## SYK, Tyrosine-protein kinase SYK in Gallus gallus

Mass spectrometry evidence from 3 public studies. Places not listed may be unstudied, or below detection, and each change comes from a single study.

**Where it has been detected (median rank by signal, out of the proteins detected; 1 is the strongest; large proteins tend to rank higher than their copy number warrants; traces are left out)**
  bursa of Fabricius (Gallus gallus with Reticuloendotheliosis virus) | no. 580 of 5600 (1 study)
  DT40 cells | no. 960 of 5100 (2 studies, 760 to 1200)

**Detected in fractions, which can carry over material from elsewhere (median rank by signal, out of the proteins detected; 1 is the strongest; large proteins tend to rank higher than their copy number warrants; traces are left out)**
  DT40 cells, chromatin | no. 750 of 4200 (1 study)